== Caenorhabditis elegans Protection of telomeres homolog 2 (pot-2) ==

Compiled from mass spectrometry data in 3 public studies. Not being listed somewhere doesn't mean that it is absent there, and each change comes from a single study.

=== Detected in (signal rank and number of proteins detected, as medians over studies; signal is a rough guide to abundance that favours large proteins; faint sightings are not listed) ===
- whole organism	no. 3000 of 5300 (1 study)

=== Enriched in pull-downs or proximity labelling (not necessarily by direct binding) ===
- anti-FLAG immunoprecipitates from benzonase-treated extracts of Caenorhabditis elegans embryos | TEBP-1::3xFLAG IP vs untagged N2 IP | quantified only in FLAG-tagged (n=4, technical repeats)
- anti-GFP immunoprecipitates from extracts of Caenorhabditis elegans embryos | TEBP-2::GFP IP vs untagged N2 IP | quantified only in GFP-tagged (n=4, technical repeats)
- anti-GFP immunoprecipitates from benzonase-treated extracts of Caenorhabditis elegans embryos | TEBP-2::GFP IP vs untagged N2 IP | quantified only in GFP-tagged (n=4, technical repeats)
- biotinylated DNA pull-downs from nuclear-enriched extracts of gravid adult Caenorhabditis elegans | telomeric DNA (TTAGGC)n pull-down vs control DNA (AGGTCA)n pull-down | 88× (n=8, technical repeats)
- TurboID proximity-labelling pull-downs from adult Caenorhabditis elegans | TurboID::PRG-1 pull-down vs TurboID::PIE-1 3'UTR control | 3.2× (n=3)
- anti-FLAG immunoprecipitates from extracts of young adult Caenorhabditis elegans | TEBP-1::3xFLAG IP vs untagged N2 IP | quantified only in FLAG-tagged (n=4, technical repeats)